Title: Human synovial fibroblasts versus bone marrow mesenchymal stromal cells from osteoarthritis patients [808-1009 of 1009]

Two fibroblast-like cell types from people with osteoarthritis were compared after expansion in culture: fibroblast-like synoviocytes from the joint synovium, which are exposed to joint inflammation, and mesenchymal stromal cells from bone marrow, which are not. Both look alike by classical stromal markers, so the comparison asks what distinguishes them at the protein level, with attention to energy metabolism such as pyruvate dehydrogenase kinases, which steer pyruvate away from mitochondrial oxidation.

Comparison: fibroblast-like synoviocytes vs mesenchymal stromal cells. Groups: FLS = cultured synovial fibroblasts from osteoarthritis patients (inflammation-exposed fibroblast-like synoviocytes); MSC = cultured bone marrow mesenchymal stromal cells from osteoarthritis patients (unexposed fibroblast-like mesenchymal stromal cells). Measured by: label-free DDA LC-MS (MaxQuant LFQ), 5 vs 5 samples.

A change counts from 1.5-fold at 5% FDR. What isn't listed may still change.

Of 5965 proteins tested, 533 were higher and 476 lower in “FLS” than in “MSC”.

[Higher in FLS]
  TTC28 Tetratricopeptide repeat protein 28  1.8×, 5/5 agree
  PGRMC1 Membrane-associated progesterone receptor component 1  1.8×, 5/5 agree
  POGLUT3 Protein O-glucosyltransferase 3  1.8×, 5/5 agree
  CNRIP1 CB1 cannabinoid receptor-interacting protein 1  1.8×, 5/5 agree
  COA6 Cytochrome c oxidase assembly factor 6 homolog  1.8×, 5/5 agree
  ARL6IP5 PRA1 family protein 3  1.8×, 5/5 agree
  CAVIN3 Caveolae-associated protein 3  1.8×, 5/5 agree
  RAB8B Ras-related protein Rab-8B  1.8×, 5/5 agree
  GLB1 Beta-galactosidase  1.8×, 5/5 agree
  ANXA4 Annexin A4  1.8×, 5/5 agree
  HTATSF1 17S U2 SnRNP complex component HTATSF1  1.8×, 5/5 agree
  DPYSL2 Dihydropyrimidinase-related protein 2  1.8×, 5/5 agree
  AK3 GTP:AMP phosphotransferase AK3, mitochondrial  1.8×, 5/5 agree
  PNPO Pyridoxine-5'-phosphate oxidase  1.8×, 5/5 agree
  EIF4EBP2 Eukaryotic translation initiation factor 4E-binding protein 2  1.8×, 5/5 agree
  STING1 Stimulator of interferon genes protein  1.8×, 5/5 agree
  ALAD Delta-aminolevulinic acid dehydratase  1.8×, 5/5 agree
  PEBP1 Phosphatidylethanolamine-binding protein 1  1.8×, 5/5 agree
  GALNS N-acetylgalactosamine-6-sulfatase  1.8×, 5/5 agree
  PPID Peptidyl-prolyl cis-trans isomerase D  1.8×, 5/5 agree
  TRIOBP TRIO and F-actin-binding protein  1.8×, 5/5 agree
  TRIM2 Tripartite motif-containing protein 2  1.8×, 5/5 agree
  CCS Copper chaperone for superoxide dismutase  1.8×, 5/5 agree
  THTPA Thiamine-triphosphatase  1.8×, 5/5 agree
  SASH1 SAM and SH3 domain-containing protein 1  1.8×, 5/5 agree
  ACO1 Cytoplasmic aconitate hydratase  1.8×, 5/5 agree
  EPS15 Epidermal growth factor receptor substrate 15  1.8×, 5/5 agree
  PLIN3 Perilipin-3  1.8×, 5/5 agree
  FKBP1A Peptidyl-prolyl cis-trans isomerase FKBP1A  1.7×, 5/5 agree
  PGD 6-phosphogluconate dehydrogenase, decarboxylating  1.7×, 5/5 agree
  NUDT5 ADP-sugar pyrophosphatase  1.7×, 5/5 agree
  CD82 CD82 antigen  1.7×, 5/5 agree
  ANKFY1 Rabankyrin-5  1.7×, 5/5 agree
  QDPR Dihydropteridine reductase  1.7×, 5/5 agree
  GNPDA2 Glucosamine-6-phosphate deaminase 2  1.7×, 5/5 agree
  SWAP70 Switch-associated protein 70  1.7×, 5/5 agree
  MAPK3 Mitogen-activated protein kinase 3  1.7×, 5/5 agree
  APBB1 Amyloid beta precursor protein binding family B member 1  1.7×, 5/5 agree
  PSME1 Proteasome activator complex subunit 1  1.7×, 5/5 agree
  FN3KRP Ketosamine-3-kinase  1.7×, 5/5 agree
  CRBN Protein cereblon  1.7×, 5/5 agree
  ATP2B4 Plasma membrane calcium-transporting ATPase 4  1.7×, 5/5 agree
  DIAPH2 Protein diaphanous homolog 2  1.7×, 5/5 agree
  H2BC21/H2BC11/H2BC3/… Histone H2B type 2-E  1.7×, 5/5 agree
  UACA Uveal autoantigen with coiled-coil domains and ankyrin repeats  1.7×, 5/5 agree
  SGCE Epsilon-sarcoglycan  1.7×, 5/5 agree
  ADH5 Alcohol dehydrogenase class-3  1.7×, 5/5 agree
  C2CD5 C2 domain-containing protein 5  1.7×, 5/5 agree
  UTRN Utrophin  1.7×, 5/5 agree
  ACY1 Aminoacylase-1  1.7×, 5/5 agree
  BAG5 BAG family molecular chaperone regulator 5  1.7×, 5/5 agree
  EML3 Echinoderm microtubule-associated protein-like 3  1.7×, 5/5 agree
  OXR1 Oxidation resistance protein 1  1.7×, 5/5 agree
  MPV17 Mitochondrial inner membrane protein Mpv17  1.7×, 5/5 agree
  IARS2 Isoleucine--tRNA ligase, mitochondrial  1.7×, 5/5 agree
  TMX4 Thioredoxin-related transmembrane protein 4  1.7×, 5/5 agree
  PSME2 Proteasome activator complex subunit 2  1.7×, 5/5 agree
  CAPNS1 Calpain small subunit 1  1.7×, 5/5 agree
  AIP AH receptor-interacting protein  1.7×, 5/5 agree
  GPD2 Glycerol-3-phosphate dehydrogenase, mitochondrial  1.7×, 5/5 agree
  DYNLL2 Dynein light chain 2, cytoplasmic  1.7×, 5/5 agree
  LPCAT3 Lysophospholipid acyltransferase 5  1.7×, 5/5 agree
  ACSF2 Medium-chain acyl-CoA ligase ACSF2, mitochondrial  1.7×, 5/5 agree
  EFR3A Protein EFR3 homolog A  1.7×, 5/5 agree
  NIF3L1 NIF3-like protein 1  1.7×, 5/5 agree
  FTO Alpha-ketoglutarate-dependent dioxygenase FTO  1.7×, 5/5 agree
  NUMA1 Nuclear mitotic apparatus protein 1  1.7×, 5/5 agree
  ATP1B3 Sodium/potassium-transporting ATPase subunit beta-3  1.6×, 5/5 agree
  LPCAT1 Lysophosphatidylcholine acyltransferase 1  1.6×, 5/5 agree
  CLMP CXADR-like membrane protein  1.6×, 5/5 agree
  POLR2C DNA-directed RNA polymerase II subunit RPB3  1.6×, 5/5 agree
  CAMK1 Calcium/calmodulin-dependent protein kinase type 1  1.6×, 5/5 agree
  CAVIN1 Caveolae-associated protein 1  1.6×, 5/5 agree
  PPP3R1 Calcineurin subunit B type 1  1.6×, 5/5 agree
  SGCD Delta-sarcoglycan  1.6×, 5/5 agree
  SNX21 Sorting nexin-21  1.6×, 5/5 agree
  ALDH7A1 Alpha-aminoadipic semialdehyde dehydrogenase  1.6×, 5/5 agree
  RAB9A Ras-related protein Rab-9A  1.6×, 5/5 agree
  NTAN1 Protein N-terminal asparagine amidohydrolase  1.6×, 5/5 agree
  AKT2 RAC-beta serine/threonine-protein kinase  1.6×, 5/5 agree
  PALS2 Protein PALS2  1.6×, 5/5 agree
  GNG2 Guanine nucleotide-binding protein G(I)/G(S)/G(O) subunit gamma-2  1.6×, 5/5 agree
  AKR7A2 Aflatoxin B1 aldehyde reductase member 2  1.6×, 5/5 agree
  SGCB Beta-sarcoglycan  1.6×, 5/5 agree
  ANXA11 Annexin A11  1.6×, 5/5 agree
  GNB4 Guanine nucleotide-binding protein subunit beta-4  1.6×, 5/5 agree
  C11orf54 Ester hydrolase C11orf54  1.6×, 5/5 agree
  MAVS Mitochondrial antiviral-signaling protein  1.6×, 5/5 agree
  TMBIM1 Protein lifeguard 3  1.6×, 5/5 agree
  MAPK14 Mitogen-activated protein kinase 14  1.6×, 5/5 agree
  CTPS2 CTP synthase 2  1.6×, 5/5 agree
  FYCO1 FYVE and coiled-coil domain-containing protein 1  1.6×, 5/5 agree
  STAG1 Cohesin subunit SA-1  1.6×, 5/5 agree
  S100A13 Protein S100-A13  1.6×, 5/5 agree
  ESYT2 Extended synaptotagmin-2  1.6×, 5/5 agree
  SH2D4A SH2 domain-containing protein 4A  1.6×, 5/5 agree
  CISD1 CDGSH iron-sulfur domain-containing protein 1  1.6×, 5/5 agree
  PRDX3 Thioredoxin-dependent peroxide reductase, mitochondrial  1.6×, 5/5 agree
  HEBP1 Heme-binding protein 1  1.6×, 5/5 agree
  HADHA Trifunctional enzyme subunit alpha, mitochondrial  1.6×, 5/5 agree
  HMGB1/HMGB1P1 High mobility group protein B1  1.6×, 5/5 agree
  BCL2L13 Bcl-2-like protein 13  1.6×, 5/5 agree
  CYB5R1 NADH-cytochrome b5 reductase 1  1.6×, 5/5 agree
  HIBCH 3-hydroxyisobutyryl-CoA hydrolase, mitochondrial  1.6×, 5/5 agree
  AIDA Axin interactor, dorsalization-associated protein  1.6×, 5/5 agree
  ABCC1 Multidrug resistance-associated protein 1  1.6×, 5/5 agree
  MECP2 Methyl-CpG-binding protein 2  1.6×, 5/5 agree
  MICU2 Calcium uptake protein 2, mitochondrial  1.6×, 5/5 agree
  HADHB Trifunctional enzyme subunit beta, mitochondrial  1.5×, 5/5 agree
  CYB5A Cytochrome b5  1.5×, 5/5 agree
  GBA1 Lysosomal acid glucosylceramidase  1.5×, 5/5 agree
  PDXK Pyridoxal kinase  1.5×, 5/5 agree
  NT5C2 Cytosolic purine 5'-nucleotidase  1.5×, 5/5 agree
  CAB39 Calcium-binding protein 39  1.5×, 5/5 agree
  BBS2 BBSome complex member BBS2  1.5×, 5/5 agree
  PRDX2 Peroxiredoxin-2  1.5×, 5/5 agree
  UBTF Nucleolar transcription factor 1  1.5×, 5/5 agree
  ARF6 ADP-ribosylation factor 6  1.5×, 5/5 agree
  PRKAB1 5'-AMP-activated protein kinase subunit beta-1  1.5×, 5/5 agree
  COMMD10 COMM domain-containing protein 10  1.5×, 5/5 agree
  GNA13 Guanine nucleotide-binding protein subunit alpha-13  1.5×, 5/5 agree
  APPL1 DCC-interacting protein 13-alpha  1.5×, 5/5 agree
  NCK1 SH2/SH3 adapter protein NCK1  1.5×, 5/5 agree
  YES1 Tyrosine-protein kinase Yes  1.5×, 5/5 agree
  ACSS2 Acetyl-coenzyme A synthetase, cytoplasmic  1.5×, 5/5 agree

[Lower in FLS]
  GTPBP4 GTP-binding protein 4  1.7×, 5/5 agree
  VKORC1L1 vitamin-K-epoxide reductase (warfarin-sensitive)  1.6×, 5/5 agree
  TOR1A Torsin-1A  1.6×, 5/5 agree
  NFATC1 Nuclear factor of activated T-cells, cytoplasmic 1  1.6×, 5/5 agree
  RPL18A Large ribosomal subunit protein eL20  1.6×, 5/5 agree
  ABCD1 ATP-binding cassette sub-family D member 1  1.6×, 5/5 agree
  TUBA1C Tubulin alpha-1C chain  1.6×, 5/5 agree
  AIMP1 Aminoacyl tRNA synthase complex-interacting multifunctional protein 1  1.6×, 5/5 agree
  MARS1 Methionine--tRNA ligase, cytoplasmic  1.6×, 5/5 agree
  MYBBP1A Myb-binding protein 1A  1.6×, 5/5 agree
  PSMB6 Proteasome subunit beta type-6  1.6×, 5/5 agree
  GPSM1 G-protein-signaling modulator 1  1.6×, 4/4 agree
  SARS1 Serine--tRNA ligase, cytoplasmic  1.6×, 5/5 agree
  RPL28 Large ribosomal subunit protein eL28  1.6×, 5/5 agree
  ADSS2 Adenylosuccinate synthetase isozyme 2  1.6×, 5/5 agree
  OXSR1 Serine/threonine-protein kinase OSR1  1.6×, 5/5 agree
  SMAP2 Stromal membrane-associated protein 2  1.6×, 5/5 agree
  NAGK N-acetyl-D-glucosamine kinase  1.6×, 5/5 agree
  KATNAL1 Katanin p60 ATPase-containing subunit A-like 1  1.6×, 5/5 agree
  DOK1 Docking protein 1  1.6×, 5/5 agree
  ACSL3 Fatty acid CoA ligase Acsl3  1.6×, 5/5 agree
  SGTB Small glutamine-rich tetratricopeptide repeat-containing protein beta  1.6×, 5/5 agree
  CNPY2 Protein canopy homolog 2  1.6×, 5/5 agree
  TMED2 Transmembrane emp24 domain-containing protein 2  1.6×, 5/5 agree
  GTF2F1 General transcription factor IIF subunit 1  1.6×, 5/5 agree
  SLC12A4 Solute carrier family 12 member 4  1.6×, 5/5 agree
  RPL23A Large ribosomal subunit protein uL23  1.6×, 5/5 agree
  NEXN Nexilin  1.6×, 5/5 agree
  CLASP2 CLIP-associating protein 2  1.6×, 5/5 agree
  YWHAH 14-3-3 protein eta  1.6×, 5/5 agree
  NAA20 N-alpha-acetyltransferase 20  1.6×, 5/5 agree
  TMEM87A Transmembrane protein 87A  1.6×, 5/5 agree
  ACTG1 Actin, cytoplasmic 2  1.6×, 5/5 agree
  RPS15A Small ribosomal subunit protein uS8  1.6×, 5/5 agree
  ACTR2 Actin-related protein 2  1.6×, 5/5 agree
  TP53I3 Quinone oxidoreductase PIG3  1.6×, 5/5 agree
  DOHH Deoxyhypusine hydroxylase  1.6×, 5/5 agree
  STUB1 E3 ubiquitin-protein ligase CHIP  1.6×, 5/5 agree
  COPG2 Coatomer subunit gamma-2  1.6×, 5/5 agree
  PFN1 Profilin-1  1.6×, 5/5 agree
  RPS9 Small ribosomal subunit protein uS4  1.6×, 5/5 agree
  TOR1AIP2 Torsin-1A-interacting protein 2  1.6×, 5/5 agree
  FAM177A1 Protein FAM177A1  1.6×, 5/5 agree
  EDF1 Endothelial differentiation-related factor 1  1.6×, 5/5 agree
  SHMT2 Serine hydroxymethyltransferase, mitochondrial  1.6×, 5/5 agree
  SEC61B Protein transport protein Sec61 subunit beta  1.6×, 5/5 agree
  AARS1 Alanine--tRNA ligase, cytoplasmic  1.6×, 5/5 agree
  ACTL6A Actin-like protein 6A  1.6×, 5/5 agree
  ADO 2-aminoethanethiol dioxygenase  1.6×, 5/5 agree
  CDK5 Cyclin-dependent kinase 5  1.6×, 5/5 agree
  NAA35 N-alpha-acetyltransferase 35, NatC auxiliary subunit  1.6×, 5/5 agree
  RAP1B/RAP1BL Ras-related protein Rap-1b  1.6×, 5/5 agree
  RAI14 Ankycorbin  1.6×, 5/5 agree
  SYNJ2BP-COX16 Cytochrome c oxidase assembly protein COX16 homolog, mitochondrial  1.6×, 5/5 agree
  ARL1 ADP-ribosylation factor-like protein 1  1.6×, 5/5 agree
  COPZ1 Coatomer subunit zeta-1  1.6×, 5/5 agree
  RPS18 Small ribosomal subunit protein uS13  1.5×, 5/5 agree
  EEF1G Elongation factor 1-gamma  1.5×, 5/5 agree
  RSU1 Ras suppressor protein 1  1.5×, 5/5 agree
  SEC61G Protein transport protein Sec61 subunit gamma  1.5×, 5/5 agree
  FKBP7 Peptidyl-prolyl cis-trans isomerase FKBP7  1.5×, 5/5 agree
  EIF2S3/EIF2S3B Eukaryotic translation initiation factor 2 subunit 3  1.5×, 5/5 agree
  RPL27 Large ribosomal subunit protein eL27  1.5×, 5/5 agree
  B4GALT7 Beta-1,4-galactosyltransferase 7  1.5×, 5/5 agree
  RPL6 Large ribosomal subunit protein eL6  1.5×, 5/5 agree
  PUM1 Pumilio homolog 1  1.5×, 5/5 agree
  DHX32 Putative pre-mRNA-splicing factor ATP-dependent RNA helicase DHX32  1.5×, 5/5 agree
  IMPDH1 Inosine-5'-monophosphate dehydrogenase 1  1.5×, 5/5 agree
  FKBP9 Peptidyl-prolyl cis-trans isomerase FKBP9  1.5×, 5/5 agree
  RPS19 Small ribosomal subunit protein eS19  1.5×, 5/5 agree
  NIBAN1 Protein Niban 1  1.5×, 5/5 agree
  CSTF2 Cleavage stimulation factor subunit 2  1.5×, 5/5 agree
  NAPG Gamma-soluble NSF attachment protein  1.5×, 5/5 agree
  ERBIN Erbin  1.5×, 5/5 agree
  FLII Protein flightless-1 homolog  1.5×, 5/5 agree
  PABPC4 Polyadenylate-binding protein 4  1.5×, 5/5 agree
  TUBB6 Tubulin beta-6 chain  1.5×, 5/5 agree